== grpE – Protein GrpE in Bacillus subtilis [P15874] ==

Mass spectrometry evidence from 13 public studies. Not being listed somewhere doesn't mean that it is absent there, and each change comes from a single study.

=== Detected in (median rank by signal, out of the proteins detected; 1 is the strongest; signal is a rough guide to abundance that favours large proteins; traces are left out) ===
• spores and germinating cells; rank 220 of 1500 (1 study)
• cultured cells; rank 300 of 1600 (7 studies, 110 to 410)
• pellicle biofilm; rank 460 of 2500 (1 study)
• spores; rank 510 of 1500 (2 studies, 460 to 550)

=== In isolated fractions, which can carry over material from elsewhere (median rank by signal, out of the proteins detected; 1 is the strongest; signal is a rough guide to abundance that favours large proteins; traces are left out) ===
• cultured cells, soluble fraction; rank 130 of 1700 (1 study)
• cultured cells, cytosol; rank 120 of 930 (2 studies, 51 to 190)

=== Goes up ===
• Bacillus subtilis 168 cells grown in LB | transition phase vs late exponential phase, (p)ppGpp0 ymcA double mutant | 1.7× (n=4)